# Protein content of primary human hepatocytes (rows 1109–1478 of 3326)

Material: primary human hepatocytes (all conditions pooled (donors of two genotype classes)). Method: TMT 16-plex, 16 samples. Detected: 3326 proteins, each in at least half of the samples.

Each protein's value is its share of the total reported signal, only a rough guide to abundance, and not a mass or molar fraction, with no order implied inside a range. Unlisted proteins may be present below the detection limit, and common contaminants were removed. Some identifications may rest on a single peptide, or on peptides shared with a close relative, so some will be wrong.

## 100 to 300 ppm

| gene name | protein |
| --- | --- |
| A1BG | Alpha-1B-glycoprotein |
| CCDC47 | PAT complex subunit CCDC47 |
| DDX19B | ATP-dependent RNA helicase DDX19B |
| DPP3 | Dipeptidyl peptidase 3 |
| MAP2K1 | Dual specificity mitogen-activated protein kinase kinase 1 |
| NME1 | Nucleoside diphosphate kinase A |
| OLA1 | Obg-like ATPase 1 |
| RAB5C | Ras-related protein Rab-5C |
| SRP72 | Signal recognition particle subunit SRP72 |
| SULT1B1 | Sulfotransferase 1B1 |
| VAT1 | Synaptic vesicle membrane protein VAT-1 homolog |

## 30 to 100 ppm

| gene | name |
| --- | --- |
| ABCB11 | Bile salt export pump |
| ABCC2 | ATP-binding cassette sub-family C member 2 |
| ACP2 | Lysosomal acid phosphatase |
| ACSF3 | Malonate--CoA ligase ACSF3, mitochondrial |
| ACTR2 | Actin-related protein 2 |
| ADHFE1 | Hydroxyacid-oxoacid transhydrogenase, mitochondrial |
| ADI1 | Acireductone dioxygenase |
| AFDN | Afadin |
| AFMID | Kynurenine formamidase |
| AGPAT3 | 1-acyl-sn-glycerol-3-phosphate acyltransferase gamma |
| ALCAM | CD166 antigen |
| ALDH18A1 | Delta-1-pyrroline-5-carboxylate synthase |
| ALG5 | Dolichyl-phosphate beta-glucosyltransferase |
| AMACR | Alpha-methylacyl-CoA racemase |
| AMBP | Protein AMBP |
| AMT | Aminomethyltransferase, mitochondrial |
| ANXA11 | Annexin A11 |
| AP1M1 | AP-1 complex subunit mu-1 |
| AP2A1 | AP-2 complex subunit alpha-1 |
| AP2B1 | AP-2 complex subunit beta |
| APEX1 | DNA repair nuclease/redox regulator APEX1 |
| API5 | Apoptosis inhibitor 5 |
| APOA2 | Apolipoprotein A-II |
| APOC3 | Apolipoprotein C-III |
| APOO | MICOS complex subunit MIC26 |
| APOOL | MICOS complex subunit MIC27 |
| ARF5 | ADP-ribosylation factor 5 |
| ARHGAP1 | Rho GTPase-activating protein 1 |
| ARL6IP1 | ADP-ribosylation factor-like protein 6-interacting protein 1 |
| ARPC1A | Actin-related protein 2/3 complex subunit 1A |
| ARSL | Arylsulfatase L |
| ATP5ME | ATP synthase F(0) complex subunit e, mitochondrial |
| ATP6V1A | V-type proton ATPase catalytic subunit A |
| BBOX1 | Gamma-butyrobetaine dioxygenase |
| BCKDHB | 2-oxoisovalerate dehydrogenase subunit beta, mitochondrial |
| BCKDK | Branched-chain alpha-ketoacid dehydrogenase kinase |
| BCL2L13 | Bcl-2-like protein 13 |
| C8A | Complement component C8 alpha chain |
| C8orf82 | UPF0598 protein C8orf82 |
| C9 | Complement component C9 |
| CACYBP | Calcyclin-binding protein |
| CAPNS1 | Calpain small subunit 1 |
| CAPRIN1 | Caprin-1 |
| CAPZA1 | F-actin-capping protein subunit alpha-1 |
| CDC37 | Hsp90 co-chaperone Cdc37 |
| CDS2 | Phosphatidate cytidylyltransferase 2 |
| CDV3 | Protein CDV3 homolog |
| CHDH | Choline dehydrogenase, mitochondrial |
| CHID1 | Chitinase domain-containing protein 1 |
| CISD1 | CDGSH iron-sulfur domain-containing protein 1 |
| CLEC3B | Tetranectin |
| CLIC4 | Chloride intracellular channel protein 4 |
| CLINT1 | Clathrin interactor 1 |
| CLPTM1 | Putative lipid scramblase CLPTM1 |
| CLPX | ATP-dependent clpX-like chaperone, mitochondrial |
| CLU | Clusterin |
| CNN3 | Calponin-3 |
| COBLL1 | Cordon-bleu protein-like 1 |
| COMP | Cartilage oligomeric matrix protein |
| COPZ1 | Coatomer subunit zeta-1 |
| COQ8A | Atypical kinase COQ8A, mitochondrial |
| COQ9 | Ubiquinone biosynthesis protein COQ9, mitochondrial |
| COX7A2L | Cytochrome c oxidase subunit 7A2-like, mitochondrial |
| COX8A | Cytochrome c oxidase subunit 8A, mitochondrial |
| CPOX | Oxygen-dependent coproporphyrinogen-III oxidase, mitochondrial |
| CSDE1 | Cold shock domain-containing protein E1 |
| CSRP1 | Cysteine and glycine-rich protein 1 |
| CTSG | Cathepsin G |
| CYB5B | Cytochrome b5 type B |
| CYP2B6 | Cytochrome P450 2B6 |
| CYP2C9 | Cytochrome P450 2C9 |
| CYP4F11 | Cytochrome P450 4F11 |
| CYP4F3 | Cytochrome P450 4F3 |
| DAZAP1 | DAZ-associated protein 1 |
| DCTN1 | Dynactin subunit 1 |
| DCTN2 | Dynactin subunit 2 |
| DDX1 | ATP-dependent RNA helicase DDX1 |
| DDX17 | Probable ATP-dependent RNA helicase DDX17 |
| DENR | Density-regulated protein |
| DHX15 | ATP-dependent RNA helicase DHX15 |
| DIABLO | Diablo IAP-binding mitochondrial protein |
| DNAJA1 | DnaJ homolog subfamily A member 1 |
| DNAJB11 | DnaJ homolog subfamily B member 11 |
| DNAJC11 | DnaJ homolog subfamily C member 11 |
| DNAJC19 | Mitochondrial import inner membrane translocase subunit TIM14 |
| DNM2 | Dynamin-2 |
| DNPEP | Aspartyl aminopeptidase |
| DPP4 | Dipeptidyl peptidase 4 |
| DYNLL1 | Dynein light chain 1, cytoplasmic |
| DYNLL2 | Dynein light chain 2, cytoplasmic |
| EBP | 3-beta-hydroxysteroid-Delta(8),Delta(7)-isomerase |
| EEA1 | Early endosome antigen 1 |
| EFHD2 | EF-hand domain-containing protein D2 |
| EFTUD2 | 116 kDa U5 small nuclear ribonucleoprotein component |
| EIF2S2 | Eukaryotic translation initiation factor 2 subunit 2 |
| EIF3D | Eukaryotic translation initiation factor 3 subunit D |
| EIF3F | Eukaryotic translation initiation factor 3 subunit F |
| EIF3G | Eukaryotic translation initiation factor 3 subunit G |
| EIF3I | Eukaryotic translation initiation factor 3 subunit I |
| EIF3J | Eukaryotic translation initiation factor 3 subunit J |
| EIF4A2 | Eukaryotic initiation factor 4A-II |
| EIF4E | Eukaryotic translation initiation factor 4E |
| EIF4H | Eukaryotic translation initiation factor 4H |
| EIF6 | Eukaryotic translation initiation factor 6 |
| ENOSF1 | Mitochondrial enolase superfamily member 1 |
| ERH | Enhancer of rudimentary homolog |
| ERO1A | ERO1-like protein alpha |
| ESYT1 | Extended synaptotagmin-1 |
| ETF1 | Eukaryotic peptide chain release factor subunit 1 |
| EWSR1 | RNA-binding protein EWS |
| F11R | Junctional adhesion molecule A |
| F2 | Prothrombin |
| FAM162A | Protein FAM162A |
| FAM186B | Protein FAM186B |
| FARSB | Phenylalanine--tRNA ligase beta subunit |
| FBL | rRNA 2'-O-methyltransferase fibrillarin |
| FBLN1 | Fibulin-1 |
| FEN1 | Flap endonuclease 1 |
| FGGY | FGGY carbohydrate kinase domain-containing protein |
| FGL1 | Fibrinogen-like protein 1 |
| FKBP11 | Peptidyl-prolyl cis-trans isomerase FKBP11 |
| FKBP3 | Peptidyl-prolyl cis-trans isomerase FKBP3 |
| FKBP5 | Peptidyl-prolyl cis-trans isomerase FKBP5 |
| FKBP8 | Peptidyl-prolyl cis-trans isomerase FKBP8 |
| FLOT1 | Flotillin-1 |
| FN3K | Fructosamine-3-kinase |
| FUBP1 | Far upstream element-binding protein 1 |
| FUBP3 | Far upstream element-binding protein 3 |
| GALNT2 | Polypeptide N-acetylgalactosaminyltransferase 2 |
| GFUS | GDP-L-fucose synthase |
| GGCT | Gamma-glutamylcyclotransferase |
| GGCX | Vitamin K-dependent gamma-carboxylase |
| GLB1 | Beta-galactosidase |
| GLRX | Glutaredoxin-1 |
| GLRX3 | Glutaredoxin-3 |
| GMPPA | Mannose-1-phosphate guanylyltransferase regulatory subunit alpha |
| GMPR2 | GMP reductase 2 |
| GNB1 | Guanine nucleotide-binding protein G(I)/G(S)/G(T) subunit beta-1 |
| GNPNAT1 | Glucosamine 6-phosphate N-acetyltransferase |
| GOLGA4 | Golgin subfamily A member 4 |
| GOLPH3 | Golgi phosphoprotein 3 |
| GSPT1 | Eukaryotic peptide chain release factor GTP-binding subunit ERF3A |
| GUSB | Beta-glucuronidase |
| H1-5 | Histone H1.5 |
| HACL1 | 2-hydroxyacyl-CoA lyase 1 |
| HARS1 | Histidine--tRNA ligase, cytoplasmic |
| HDHD3 | Haloacid dehalogenase-like hydrolase domain-containing protein 3 |
| HDHD5 | Haloacid dehalogenase-like hydrolase domain-containing 5 |
| HMGA1 | High mobility group protein HMG-I/HMG-Y |
| HMGN1 | Non-histone chromosomal protein HMG-14 |
| HNRNPF | Heterogeneous nuclear ribonucleoprotein F |
| HNRNPH2 | Heterogeneous nuclear ribonucleoprotein H2 |
| HNRNPUL2 | Heterogeneous nuclear ribonucleoprotein U-like protein 2 |
| HOGA1 | 4-hydroxy-2-oxoglutarate aldolase, mitochondrial |
| HPRT1 | Hypoxanthine-guanine phosphoribosyltransferase |
| HSPH1 | Heat shock protein 105 kDa |
| HTATIP2 | Protein HTATIP2 |
| IDE | Insulin-degrading enzyme |
| IGKC | Immunoglobulin kappa constant |
| IPO5 | Importin-5 |
| ITIH4 | Inter-alpha-trypsin inhibitor heavy chain H4 |
| ITPR2 | Inositol 1,4,5-trisphosphate-gated calcium channel ITPR2 |
| KDELR1 | ER lumen protein-retaining receptor 1 |
| KGD4 | Alpha-ketoglutarate dehydrogenase component 4 |
| KHDRBS1 | KH domain-containing, RNA-binding, signal transduction-associated protein 1 |
| KNG1 | Kininogen-1 |
| L2HGDH | L-2-hydroxyglutarate dehydrogenase, mitochondrial |
| LAMP2 | Lysosome-associated membrane glycoprotein 2 |
| LCP1 | Plastin-2 |
| LGALS3BP | Galectin-3-binding protein |
| LPCAT3 | Lysophospholipid acyltransferase 5 |
| LRBA | Lipopolysaccharide-responsive and beige-like anchor protein |
| LRPAP1 | Alpha-2-macroglobulin receptor-associated protein |
| LRRFIP1 | Leucine-rich repeat flightless-interacting protein 1 |
| LSM7 | U6 snRNA-associated Sm-like protein LSm7 |
| LUM | Lumican |
| LYPLA1 | Acyl-protein thioesterase 1 |
| LYZ | Lysozyme C |
| MAGT1 | Dolichyl-diphosphooligosaccharide--protein glycosyltransferase subunit MAGT1 |
| MARS1 | Methionine--tRNA ligase, cytoplasmic |
| MCFD2 | Multiple coagulation factor deficiency protein 2 |
| MECR | Enoyl-[acyl-carrier-protein] reductase, mitochondrial |
| MGLL | Monoglyceride lipase |
| MGMT | Methylated-DNA--protein-cysteine methyltransferase |
| MGST2 | Microsomal glutathione S-transferase 2 |
| MICOS10 | MICOS complex subunit MIC10 |
| MICOS13 | MICOS complex subunit MIC13 |
| MIX23 | Protein MIX23 |
| MMAA | Methylmalonic aciduria type A protein, mitochondrial |
| MOV10 | Helicase MOV-10 |
| MPO | Myeloperoxidase |
| MT1H | Metallothionein-1H |
| MTARC1 | Mitochondrial amidoxime-reducing component 1 |
| MTCH1 | Mitochondrial carrier homolog 1 |
| MTX1 | Metaxin-1 |
| MYO1C | Unconventional myosin-Ic |
| NAT8 | N-acetyltransferase 8 |
| NAXD | ATP-dependent (S)-NAD(P)H-hydrate dehydratase |
| NAXE | NAD(P)H-hydrate epimerase |
| NCLN | BOS complex subunit NCLN |
| NDUFAB1 | Acyl carrier protein, mitochondrial |
| NDUFB1 | NADH dehydrogenase [ubiquinone] 1 beta subcomplex subunit 1 |
| NDUFB10 | NADH dehydrogenase [ubiquinone] 1 beta subcomplex subunit 10 |
| NDUFB11 | NADH dehydrogenase [ubiquinone] 1 beta subcomplex subunit 11, mitochondrial |
| NDUFB3 | NADH dehydrogenase [ubiquinone] 1 beta subcomplex subunit 3 |
| NDUFB4 | NADH dehydrogenase [ubiquinone] 1 beta subcomplex subunit 4 |
| NDUFB5 | NADH dehydrogenase [ubiquinone] 1 beta subcomplex subunit 5, mitochondrial |
| NDUFC2 | NADH dehydrogenase [ubiquinone] 1 subunit C2 |
| NDUFS2 | NADH dehydrogenase [ubiquinone] iron-sulfur protein 2, mitochondrial |
| NDUFS4 | NADH dehydrogenase [ubiquinone] iron-sulfur protein 4, mitochondrial |
| NDUFS6 | NADH dehydrogenase [ubiquinone] iron-sulfur protein 6, mitochondrial |
| NDUFS7 | NADH dehydrogenase [ubiquinone] iron-sulfur protein 7, mitochondrial |
| NENF | Neudesin |
| NIPSNAP3A | Protein NipSnap homolog 3A |
| NLN | Neurolysin, mitochondrial |
| NOP56 | Nucleolar protein 56 |
| NOP58 | Nucleolar protein 58 |
| NPC2 | NPC intracellular cholesterol transporter 2 |
| NSFL1C | NSFL1 cofactor p47 |
| OGDHL | 2-oxoglutarate dehydrogenase-like, mitochondrial |
| ORM2 | Alpha-1-acid glycoprotein 2 |
| OTUB1 | Ubiquitin thioesterase OTUB1 |
| P0DOX5 | Immunoglobulin gamma-1 heavy chain |
| P4HA1 | Prolyl 4-hydroxylase subunit alpha-1 |
| PABPC4 | Polyadenylate-binding protein 4 |
| PAFAH1B1 | Platelet-activating factor acetylhydrolase IB subunit beta |
| PAK2 | Serine/threonine-protein kinase PAK 2 |
| PALM3 | Paralemmin-3 |
| PATJ | InaD-like protein |
| PCBP2 | Poly(rC)-binding protein 2 |
| PDE12 | 2',5'-phosphodiesterase 12 |
| PHKB | Phosphorylase b kinase regulatory subunit beta |
| PHYHD1 | Phytanoyl-CoA dioxygenase domain-containing protein 1 |
| PIK3AP1 | Phosphoinositide 3-kinase adapter protein 1 |
| PKM | Pyruvate kinase PKM |
| PLIN2 | Perilipin-2 |
| PLIN4 | Perilipin-4 |
| PMVK | Phosphomevalonate kinase |
| PNP | Purine nucleoside phosphorylase |
| POLDIP2 | Polymerase delta-interacting protein 2 |
| PPARD | Peroxisome proliferator-activated receptor delta |
| PPCS | Phosphopantothenate--cysteine ligase |
| PPP1CA | Serine/threonine-protein phosphatase PP1-alpha catalytic subunit |
| PPP1R7 | Protein phosphatase 1 regulatory subunit 7 |
| PRKAA1 | 5'-AMP-activated protein kinase catalytic subunit alpha-1 |
| PRMT5 | Protein arginine N-methyltransferase 5 |
| PRPS2 | Ribose-phosphate pyrophosphokinase 2 |
| PSMB3 | Proteasome subunit beta type-3 |
| PSMC6 | 26S proteasome regulatory subunit 10B |
| PSMD12 | 26S proteasome non-ATPase regulatory subunit 12 |
| PSMD14 | 26S proteasome non-ATPase regulatory subunit 14 |
| PSMD4 | 26S proteasome non-ATPase regulatory subunit 4 |
| PSMD5 | 26S proteasome non-ATPase regulatory subunit 5 |
| PSMD6 | 26S proteasome non-ATPase regulatory subunit 6 |
| PSMD7 | 26S proteasome non-ATPase regulatory subunit 7 |
| PTMA | Prothymosin alpha |
| PYM1 | Partner of Y14 and mago |
| RAB18 | Ras-related protein Rab-18 |
| RAB40C | Ras-related protein Rab-40C |
| RAB43 | Ras-related protein Rab-43 |
| RAB6A | Ras-related protein Rab-6A |
| RALY | RNA-binding protein Raly |
| RAP1A | Ras-related protein Rap-1A |
| RBMXL1 | RNA binding motif protein, X-linked-like-1 |
| RBP5 | Retinol-binding protein 5 |
| RDH11 | Retinol dehydrogenase 11 |
| RMDN1 | Regulator of microtubule dynamics protein 1 |
| RMDN2 | Regulator of microtubule dynamics protein 2 |
| RMDN3 | Regulator of microtubule dynamics protein 3 |
| RNPEP | Aminopeptidase B |
| ROMO1 | Reactive oxygen species modulator 1 |
| RPL36 | Large ribosomal subunit protein eL36 |
| RPL37 | Large ribosomal subunit protein eL37 |
| RPS15 | Small ribosomal subunit protein uS19 |
| RPS28 | Small ribosomal subunit protein eS28 |
| RPS29 | Small ribosomal subunit protein uS14 |
| RSL1D1 | Ribosomal L1 domain-containing protein 1 |
| RTRAF | RNA transcription, translation and transport factor protein |
| SAFB | Scaffold attachment factor B1 |
| SAR1B | Small COPII coat GTPase SAR1B |
| SCO1 | Protein SCO1 homolog, mitochondrial |
| SDSL | Serine dehydratase-like |
| SEC24A | Protein transport protein Sec24A |
| SEC24D | Protein transport protein Sec24D |
| SEC61B | Protein transport protein Sec61 subunit beta |
| SEL1L | Protein sel-1 homolog 1 |
| SEPSECS | O-phosphoseryl-tRNA(Sec) selenium transferase |
| SEPTIN2 | Septin-2 |
| SEPTIN7 | Septin-7 |
| SERPINH1 | Serpin H1 |
| SET | Protein SET |
| SF3A1 | Splicing factor 3A subunit 1 |
| SF3B3 | Splicing factor 3B subunit 3 |
| SFXN2 | Sideroflexin-2 |
| SHFL | Shiftless antiviral inhibitor of ribosomal frameshifting protein |
| SIRT5 | NAD-dependent protein deacylase sirtuin-5, mitochondrial |
| SKP1 | S-phase kinase-associated protein 1 |
| SLC13A5 | Na(+)/citrate cotransporter |
| SLCO1B1 | Solute carrier organic anion transporter family member 1B1 |
| SLCO2B1 | Solute carrier organic anion transporter family member 2B1 |
| SNU13 | NHP2-like protein 1 |
| SPTBN2 | Spectrin beta chain, non-erythrocytic 2 |
| SRP54 | Signal recognition particle subunit SRP54 |
| SRP9 | Signal recognition particle 9 kDa protein |
| SRRT | Serrate RNA effector molecule homolog |
| SRSF1 | Serine/arginine-rich splicing factor 1 |
| SRSF7 | Serine/arginine-rich splicing factor 7 |
| SSR4 | Translocon-associated protein subunit delta |
| STAU1 | Double-stranded RNA-binding protein Staufen homolog 1 |
| SUMO3 | Small ubiquitin-related modifier 3 |
| SYNCRIP | Heterogeneous nuclear ribonucleoprotein Q |
| SYNJ2BP | Synaptojanin-2-binding protein |
| TACO1 | Translational activator of cytochrome c oxidase 1 |
| THBS1 | Thrombospondin-1 |
| THEM6 | Protein THEM6 |
| THNSL1 | Threonine synthase-like 1 |
| THRAP3 | Thyroid hormone receptor-associated protein 3 |
| TIMM44 | Mitochondrial import inner membrane translocase subunit TIM44 |
| TIMM9 | Mitochondrial import inner membrane translocase subunit Tim9 |
| TJP1 | Tight junction protein 1 |
| TJP2 | Tight junction protein 2 |
| TM9SF2 | Transmembrane 9 superfamily member 2 |
| TM9SF3 | Transmembrane 9 superfamily member 3 |
| TMCO1 | Calcium load-activated calcium channel |
| TMED2 | Transmembrane emp24 domain-containing protein 2 |
| TMED5 | Transmembrane emp24 domain-containing protein 5 |
| TMEM109 | Voltage-gated monoatomic cation channel TMEM109 |
| TMEM214 | Transmembrane protein 214 |
| TMEM33 | Transmembrane protein 33 |
| TMOD3 | Tropomodulin-3 |
| TOLLIP | Toll-interacting protein |
| TOMM40 | Mitochondrial import receptor subunit TOM40 homolog |
| TOP1 | DNA topoisomerase 1 |
| TOR1AIP1 | Torsin-1A-interacting protein 1 |
| TPD52 | Tumor protein D52 |
| TPM3 | Tropomyosin alpha-3 chain |
| TRAM1 | Translocating chain-associated membrane protein 1 |
| TRIM28 | Transcription intermediary factor 1-beta |
| TSFM | Elongation factor Ts, mitochondrial |
| TTC36 | Tetratricopeptide repeat protein 36 |
| TUBB2A | Tubulin beta-2A chain |
| TXNDC17 | Thioredoxin domain-containing protein 17 |
| TXNL1 | Thioredoxin-like protein 1 |
| UAP1 | UDP-N-acetylhexosamine pyrophosphorylase |
| UBA6 | Ubiquitin-like modifier-activating enzyme 6 |
| UBE2M | NEDD8-conjugating enzyme Ubc12 |
| UBE2V2 | Ubiquitin-conjugating enzyme E2 variant 2 |
| UGT1A1 | UDP-glucuronosyltransferase 1A1 |
| UGT1A3 | UDP-glucuronosyltransferase 1A3 |
| UMPS | Uridine 5'-monophosphate synthase |
| VAPA | Vesicle-associated membrane protein-associated protein A |
| VKORC1 | Vitamin K epoxide reductase complex subunit 1 |
| VPS26A | Vacuolar protein sorting-associated protein 26A |
| VPS29 | Vacuolar protein sorting-associated protein 29 |
| VPS35 | Vacuolar protein sorting-associated protein 35 |
| XPNPEP1 | Xaa-Pro aminopeptidase 1 |
| XPO1 | Exportin-1 |
| YBX1 | Y-box-binding protein 1 |
| ZMPSTE24 | CAAX prenyl protease 1 homolog |